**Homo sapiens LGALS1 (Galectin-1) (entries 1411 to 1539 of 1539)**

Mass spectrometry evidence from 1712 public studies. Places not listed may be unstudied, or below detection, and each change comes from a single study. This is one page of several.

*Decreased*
* human SW620 colorectal adenocarcinoma cells | Pladienolide B (1.5 nM, 48 h) vs untreated | 1.4× (n=3)
* human T-5H-FC#1 myxoid liposarcoma model cells transduced with lentiviral shRNA, grown as adherent monolayer cultures | GPX1 shRNA knockdown vs non-targeting control shRNA | 2.2× (n=3)
* human thymus tissue | type B3 thymoma vs type A thymoma | 3.7× (n=5)
* human naive pluripotent stem cells differentiated in 2D culture toward trophectoderm | 2% DMSO vs N2B27 medium without DMSO | 1.6×

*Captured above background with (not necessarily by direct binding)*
* streptavidin pull-downs of biotinylated proteins from CD9-knockout human A549 lung epithelial cells | CD9-TurboID vs cytosolic TurboID, 60 min biotin | 8.3× (n=3)
* streptavidin pull-downs of biotinylated proteins from CD9-knockout human A549 lung epithelial cells | CD9-TurboID vs cytosolic TurboID, 240 min biotin | 3.3× (n=3)
* anti-FLAG pull-downs from human AC16 cardiomyocytes | FLAG-PLIN5 pull-down vs FLAG-β-Gal pull-down | 6.7× (n=3)
* anti-FLAG pull-downs from human AC16 cardiomyocytes | FLAG-PLIN5(Δ461-463) pull-down vs FLAG-β-Gal pull-down | 4.3× (n=3)
* neutravidin pull-downs of biotinylated proteins from human adipocytes differentiated in culture from adipose-derived progenitor cells | PLIN1-APEX2 labeling vs negative control without H2O2, both with forskolin | 3× (n=3)
* extracellular vesicles from primary human adipose-derived stem/stromal cells cultured in serum-free medium vs conditioned medium of primary human adipose-derived stem/stromal cells cultured in serum-free medium | extracellular vesicles vs conditioned medium | 5× (n=3)
* streptavidin pull-downs of biotinylated proteins from human ARPE-19 cells stably expressing BirA* fusions | TMEM98-BirA* pull-down vs BirA* alone | 2.6× (n=3)
* anti-HA immunoprecipitates from human ARPE19 cells with doxycycline-inducible CLN3-HA | CLN3-HA pull-down in complete medium vs control pull-down | 8.4× (n=3)
* anti-HA immunoprecipitates from human ARPE19 cells with doxycycline-inducible CLN3-HA | CLN3-HA pull-down under starvation vs control pull-down | 5× (n=3)
* anti-HA Lyso-IP from human ARPE19 cells | TMEM192-HA Lyso-IP of wild type cells vs cells without HA tag | 3× (n=4)
* streptavidin pull-downs of surface proximity-biotinylated proteins from human BLM melanoma cells | anti-PD-L1 proximity biotinylation pull-down vs IgG1 isotype control | 1900× (n=3)
* streptavidin-bead pull-downs from pooled human blood plasma | OxPAPC liposome pull-down vs PAPC liposome pull-down, CHAPS eluate | 3.3× (n=3)
* pull-downs with NeutrAvidin beads from lysates of human bone marrow stromal cells | sHA1 pull-down vs biotin alone | 2.4× (n=5)
* pull-downs with NeutrAvidin beads from lysates of human bone marrow stromal cells | ppsHA pull-down vs biotin alone | 2.2× (n=5)
* StcE E447D mucin pull-downs from human Capan-2 pancreatic cancer cell lysate vs human Capan-2 pancreatic cancer cell lysate | StcE E447D pull-down vs unenriched lysate | 17× (n=3)
* EdU-labelled chromatin pull-downs from human cultured cells | 50 µM EdU vs no EdU | quantified only in 50 µM EdU (n=3)
* antibody pull-downs from live cultured human cells | 2E7 antibody pull-down vs control IgG pull-down, both with in situ crosslinking | quantified only in 2E7 crosslinked (n=2)
* anti-HA pull-downs from human glioblastoma cells | CD47 pull-down vs control vector | 3× (n=3)
* anti-HA pull-downs from human glioblastoma cells | CD47 delta TM pull-down vs control vector | 2× (n=4)
* anti-V5 pull-downs from human HAP1 cells | GSE1-V5 pull-down vs untagged control pull-down, both etoposide-treated | 3.1× (n=3)
* streptavidin pull-downs of biotinylated nuclear proteins from human HCT116 cells | RBM42-APEX2 pull-down vs parental control without APEX2, untreated | 2.2× (n=3)
* streptavidin pull-downs of biotinylated nuclear proteins from human HCT116 cells | RBM42-APEX2 pull-down vs parental control without APEX2, both etoposide-treated | 3.9× (n=3)
* anti-GFP pull-downs from human HCT116 cells | UTP4-GFP pull-down vs control | 2.3× (n=3)
* streptavidin pull-downs from human HCT116 cells | RPN11-tag pull-down vs untagged wild-type control, both crosslinked | 2.2× (n=2)
* anti-FLAG pull-downs from human HEK293T cells co-expressing FICD and PLD3 | FICD-FLAG pull-down vs untagged FICD control | 2.8× (n=3)
* WEL028 probe streptavidin pull-downs from human HL-60 cells differentiated towards macrophages with PMA (16 nM, 48 h) | WEL028 (1 µM, 48 h) probe pull-down vs DMSO vehicle, FES S700C knock-in | quantified only in S700C WEL028 (n=3)
* RNA-binding protein pull-downs from human Jurkat T cells co-incubated with EVs from RBE cells | EV RNA-tagged pull-down vs control, 3 h co-incubation | 3.4× (n=3)
* anti-galectin-9 immunoprecipitates from human monocyte-derived dendritic cells vs anti-IgG isotype control immunoprecipitates from human monocyte-derived dendritic cells | galectin-9 IP vs isotype IgG IP | 19× (n=3)
* streptavidin pull-downs of biotinylated proteins from human MRC-5/hTERT lung fibroblasts expressing TurboID fusions | IFNAR1-TurboID vs Lyn11-GFP-TurboID, no IFN-α2 | 3.9× (n=2)
* streptavidin pull-downs of biotinylated proteins from human MRC-5/hTERT lung fibroblasts expressing TurboID fusions | IFNAR1-TurboID vs Lyn11-GFP-TurboID, both with IFN-α2 for 20 min | 3× (n=3)
* streptavidin pull-downs of biotinylated proteins from human MRC-5/hTERT lung fibroblasts expressing TurboID fusions | IFNAR1-TurboID vs Lyn11-GFP-TurboID, both with IFN-α2 for 60 min | 3.2× (n=3)
* streptavidin pull-downs of biotinylated proteins from human MRC-5/hTERT lung fibroblasts expressing TurboID fusions | STAT2-TurboID vs TurboID-GFP, both with IFN-α2 for 20 min | 2.4× (n=3)
* anti-EVI1 immunoprecipitates from nuclear lysates of human MUTZ3 cells vs IgG control immunoprecipitates from nuclear lysates of human MUTZ3 cells | EVI1 IP vs IgG IP, in 4x PLASS control cells | quantified only in EVI1 IP PLASS (n=3)
* anti-EVI1 immunoprecipitates from nuclear lysates of human MUTZ3 cells vs IgG control immunoprecipitates from nuclear lysates of human MUTZ3 cells | EVI1 IP vs IgG IP, in 4x PLDLS cells | quantified only in EVI1 IP PLDLS (n=3)
* streptavidin pull-downs of newly synthesized extracellular matrix proteins from human NCI-H358 lung carcinoma cells grown in decellularized rat lung scaffolds | Ac4GalNAz-labelled pull-down vs vehicle (DMSO) pull-down | 5× (n=3)
* anti-mesothelin immunoprecipitates from human NOMO-1 acute myeloid leukemia cells | MSLN immunoprecipitation in wild-type vs MSLN knockout cells | 5× (n=5)
* streptavidin pull-downs from patient-derived glioblastoma culture U3047MG | endocytosed biotinylated capture vs control capture, hypoxia | 4.9× (n=3)
* streptavidin pull-downs from patient-derived glioblastoma culture U3017MG | surface-biotinylated capture vs control capture, hypoxia | 560× (n=3)
* streptavidin pull-downs from patient-derived glioblastoma culture U3017MG | endocytosed biotinylated capture vs control capture, hypoxia | 8.7× (n=3)
* GFP-Trap pull-downs from human PC3 prostate cancer cells sorted by surface PODXL | high-surface GFP-PODXL pull-down vs GFP alone | 2.7× (n=3)
* anti-gH immunoprecipitates from human TIME microvascular endothelial cells | anti-gH IP of cells with wild-type gO virions vs uninfected cells | 2.8× (n=3)
* anti-GFP pull-downs from human U2OS cells | GFP-VPS4a pull-down vs GFP control pull-down | 15× (n=3)
* anti-Strep pull-downs from human U2OS cells overexpressing V5-Twin-Strep-tagged PD-1 constructs | PD-1 Y248F pull-down vs empty vector | 16× (n=2)
* streptavidin pull-downs from human U87MG glioma cells | surface-biotinylated capture vs control capture, normoxia | 84× (n=3)
* streptavidin pull-downs from human U87MG glioma cells | surface-biotinylated capture vs control capture, hypoxia | 40× (n=3)
* streptavidin pull-downs from human U87MG glioma cells | endocytosed biotinylated capture vs control capture, normoxia | 14× (n=3)
* streptavidin pull-downs from human U87MG glioma cells | endocytosed biotinylated capture vs control capture, hypoxia | 12× (n=3)
* streptavidin pull-downs of biotin-phenol-labeled proteins from human UW228 medulloblastoma cells expressing FRS2 fusions | FRS2-APEX2 pull-down vs FRS2-mNeonGreen no-APEX control, in serum-free medium | 3.2× (n=3)

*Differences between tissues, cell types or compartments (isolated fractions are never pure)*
* Homo sapiens | embryonal carcinoma cells vs foreskin fibroblasts | 6.1× lower (n=3)
* Homo sapiens extracellular vesicles | adipocyte-fraction EVs vs stromal vascular fraction EVs | 2.7× higher (n=11)
* Homo sapiens | primary adipocytes vs stromal vascular fraction | 2.9× higher (n=7)
* Homo sapiens culture medium | amniotic mesenchymal stem cell medium vs amniotic epithelial cell medium | 3.1× higher (n=3)
* guanidine-HCl extracts of thoracic aortic aneurysm tissue from patients | anion exchange late peak vs protein extract | 3.1× lower (n=4)
* guanidine-HCl extracts of thoracic aortic aneurysm tissue from patients | anion exchange early peak vs protein extract | 2.2× lower (n=3)
* guanidine-HCl extracts of thoracic aortic aneurysm tissue from patients | heparin cation exchange peak vs protein extract | 2.6× lower (n=4)
* Homo sapiens ascites | EV-rich SEC fraction vs bulk protein SEC fraction | 14× higher (n=12)
* Homo sapiens | blood outgrowth endothelial cells vs umbilical vein endothelial cells, both untreated | 1.8× higher (n=3)
* extracellular vesicles isolated by density gradient from postmortem brain tissue of individuals with Alzheimer's disease | density fraction 4 (endo-lysosomal-enriched EVs) vs fraction 1 (plasma membrane-enriched EVs) | 1.6× lower (n=8)
* extracellular vesicles isolated by density gradient from postmortem brain tissue of individuals with Alzheimer's disease | density fraction 7 (mitochondria-enriched EVs) vs fraction 4 (endo-lysosomal-enriched EVs) | 1.6× lower (n=8)
* extracellular vesicles isolated by density gradient from postmortem brain tissue of individuals with Alzheimer's disease | density fraction 8 vs fraction 1 | 2.8× lower (n=5)
* archival FFPE triple-negative breast cancer tissue, laser-microdissected cellular neighborhoods | immune-enriched vs tumor-enriched cellular neighborhood | 2.5× higher (n=4)
* Homo sapiens culture medium | CAF secretome vs colorectal cancer cell secretome | 1.9× higher (n=9)
* Homo sapiens | cancer-associated fibroblasts vs cancer cell lines | 4.9× higher (n=3)
* Homo sapiens cardiac progenitor cells extracellular vesicles | P1 subpopulation vs unfractionated bulk sEVs | 1.9× higher (n=4)
* Homo sapiens cardiac progenitor cells extracellular vesicles | P2 subpopulation vs unfractionated bulk sEVs | 1.5× lower (n=4)
* small extracellular vesicles from human cardiac progenitor cell cultures, SEC-separated | P1 vs P2 subpopulation | 3.2× higher (n=4)
* Homo sapiens CD4+ T cells | nucleus vs cytosol, resting cells | 3.1× lower (n=3)
* Homo sapiens CD4+ T cells | membrane/organelle fraction vs cytosol, resting cells | 2.4× lower (n=3)
* Homo sapiens | CD8+ T cells vs B cells | 1.7× higher (n=4)
* Homo sapiens | cultured fibroblasts vs cultured keratinocytes | 6.2× higher (n=5)
* Homo sapiens | dermal interstitial fluid vs blood plasma | 6× higher (n=5)
* Homo sapiens | embryonic stem cells vs foreskin fibroblasts | 22× lower (n=3)
* laser-capture microdissected formalin-fixed lung tissue from humans | epithelium overlying fibroblastic foci vs IPF alveoli | 1.5× lower (n=11)
* laser-microdissected epithelial cells from human fallopian tube lesions and high-grade serous carcinoma | FOXJ1-positive vs FOXJ1-negative epithelium | 1.6× lower (n=25)
* Homo sapiens | fibroblasts vs embryonic stem cells | 9.4× higher (n=3)
* Homo sapiens | fibroblastic focus vs adjacent alveoli | 2.9× higher (n=6)
* laser-capture microdissected formalin-fixed lung tissue from humans | fibroblastic foci vs IPF alveoli | 3× higher (n=12)
* Homo sapiens | fibroblasts vs iPSCs | 15× higher (n=3)
* Homo sapiens | foreskin fibroblasts vs H9 embryonic stem cells | 8.3× higher (n=3)
* Homo sapiens | foreskin fibroblasts vs HS980 embryonic stem cells | 7.5× higher (n=3)
* Homo sapiens foreskin fibroblasts | nuclear vs cytoplasmic fraction, mock-infected | 2.3× higher (n=3)
* Homo sapiens | tumor cell regions vs cancer-associated fibroblast regions | 6.4× lower (n=3)
* Homo sapiens HBMEC/ciB cells | plasma membrane vs crude membrane in HBMEC/ciB cells | 2.5× lower (n=3)
* Homo sapiens plasma membrane | HBMEC/ciB vs hCMEC/D3 plasma membrane | 1.6× lower (n=3)
* Homo sapiens hCMEC/D3 cells | plasma membrane vs crude membrane in hCMEC/D3 cells | 4.5× lower (n=3)
* Homo sapiens HEK293F cells | nuclear fraction vs cytoplasmic fraction | 2.6× lower (n=4)
* Homo sapiens | hepatic stellate cells vs hepatocytes | 34× higher (n=3)
* Homo sapiens | HepG2 cells vs PH5CH hepatocytes | 10× lower (n=3)
* Homo sapiens | HT-29 cells vs iPSCs | 1.4× higher (n=3)
* Homo sapiens | HUVECs vs iPSCs | 300× higher (n=3)
* Homo sapiens | KURAMOCHI vs OVSAHO cells | 2.5× higher (n=6)
* Homo sapiens | KURAMOCHI vs NIHOVCAR3 cells | 9× higher (n=6)
* sorted cells of the IDH1-mutant astrocytoma-derived line LGG275 after growth factor withdrawal | CD44-negative GLAST-negative oligodendrocyte-like cells vs CD44-positive GLAST-positive astrocyte-like cells | 2× lower (n=3)
* Homo sapiens | liver sinusoidal endothelial cells vs hepatocytes | 19× higher (n=3)
* Homo sapiens | low-density vs normal-density neutrophils, both from G-CSF-treated donors | 4.1× lower (n=6)
* laser-microdissected formalin-fixed paraffin-embedded lung sections from people with idiopathic pulmonary fibrosis | blood vessels vs alveoli | 2.9× higher (n=3)
* Homo sapiens | MCF-7 vs HEK293 cells | 11× higher (n=3)
* Homo sapiens extracellular vesicles | MDA-MB-231 exosomes vs MCF7 exosomes | 12× higher (n=4)
* extracellular vesicles from human MDA-MB-231 breast cancer cells | MoVes vs small EVs | 2.9× higher (n=3)
* Homo sapiens | monocytes vs CD8+ T cells | 13× higher (n=4)
* Homo sapiens | hSYN1::dTomato+ neurons vs SOX2::EGFP+ progenitors at day 120 | 1.4× lower (n=3)
* Homo sapiens | stroma vs tumor epithelium | 5.4× higher (n=15)
* Homo sapiens | PC3 vs 22RV1 cells, both vehicle controls in full medium | 1.9× higher (n=2)
* Homo sapiens prefrontal cortex | large EVs vs small EVs, both from non-demented controls | 2.3× higher (n=3, technical repeats)
* Homo sapiens | red blood cells vs dermal interstitial fluid | 54× lower (n=5)
* Homo sapiens | regulatory T cells vs conventional CD4+ T cells | 6.2× higher (n=3)
* Homo sapiens | RKO cells vs iPSCs | 7.8× higher (n=3)
* Homo sapiens cell surface | RS4;11 B-ALL cells vs EBV B lymphoblastoid cells | 34× lower (n=3)
* Homo sapiens | SCC-25 cells vs HSC-6 cells | 28× higher (n=3)
* Homo sapiens | tumor cell compartment vs stroma compartment, primary tumor | 13× lower (n=12)
* human SW620 colorectal cancer cells | small extracellular vesicles vs cell lysate | 1.5× higher (n=3)
* human SW620 colorectal cancer cells | large extracellular vesicles vs cell lysate | 2× higher (n=3)
* Homo sapiens trophectoderm stem cells | extruded nanovesicles vs whole cell lysate | 5.5× lower (n=5)
* Homo sapiens | U-937 cells vs Jurkat cells | 4.4× higher (n=3, technical repeats)
* Homo sapiens | whole adipose tissue vs stromal vascular fraction | 2.7× higher (n=7)
* Homo sapiens white matter | purified myelin vs white matter homogenate | 7.4× lower (n=2)
* laser-microdissected formalin-fixed post-mortem human brain tissue | white matter vs cortex in control brain | 2× higher (n=3)

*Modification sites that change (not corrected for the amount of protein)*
* K108 acetylation (P09382): human HAP1 cells | HDAC3 knockout with catalytically inactive HDAC3 vs wild type | 2.1× higher (n=3)
* K108 ubiquitylation (GlyGly on lysine) (P09382): left atrial appendage tissue of patients undergoing cardiac valve surgery | atrial fibrillation vs sinus rhythm | 2.5× higher (n=3)
* S30 phosphorylation (P09382): differentiated human SGBS adipocytes at day 12 | 2 µM rosiglitazone vs solvent control | 8.4× higher (n=4)
* S30 phosphorylation (P09382): differentiated human SGBS adipocytes at day 12 vs human SGBS preadipocytes | differentiated adipocytes (solvent) vs preadipocytes | 5.5× lower (n=4)
* S30 phosphorylation (P09382): human U251 glioblastoma cells carrying doxycycline-inducible shRNA | DYRK1A knockdown (doxycycline 72 h) vs same cells without doxycycline | 1.7× lower (n=4)
* S39 phosphorylation (P09382): human cardiac myocytes (HCM) in culture | 10% serum (10 min) vs untreated | 2.2× lower (n=4)
* S8 phosphorylation (P09382): human cardiac myocytes (HCM) in culture | 10% serum (10 min) vs untreated | 2.9× lower (n=4)
* S8 phosphorylation (P09382): human ML-1 cells | 10% serum (10 min) vs untreated | 1.5× lower (n=4)